## HTH-type transcriptional regulator MlrA (mlrA) in Escherichia coli

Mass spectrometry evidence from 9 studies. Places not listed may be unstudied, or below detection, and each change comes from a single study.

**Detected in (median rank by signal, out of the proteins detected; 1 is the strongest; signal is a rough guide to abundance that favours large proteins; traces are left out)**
- biofilm [#1300 of 2500 (1 study)]
- cultured cells [#1400 of 2500 (6 studies, 670 to 1800)]
- cultured cells (Escherichia coli with Escherichia phage hildybeyeler) [#1500 of 2400 (1 study)]

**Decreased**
- Escherichia coli K-12 cells growing in LB | 90 min outgrowth vs stationary phase (0 min) | 3.2-fold (n=2)